BT_0697 (Putative phosphatase/phosphohexomutase), Bacteroides thetaiotaomicron

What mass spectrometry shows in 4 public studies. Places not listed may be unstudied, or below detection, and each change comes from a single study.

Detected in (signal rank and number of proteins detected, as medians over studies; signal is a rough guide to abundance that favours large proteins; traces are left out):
cultured cells (Bacteroides thetaiotaomicron with Agathobacter rectalis) [no. 670 of 2000 (1 study)]
cultured cells [no. 720 of 1900 (4 studies, 630 to 820)]

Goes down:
rokA (glucokinase) deletion vs wild type — whole cells of Bacteroides thetaiotaomicron VPI-5482 — 2.2x (n=5)
rokA deletion in ppGpp0 background vs ppGpp0 alone — whole cells of Bacteroides thetaiotaomicron VPI-5482 — 2.5x (n=6)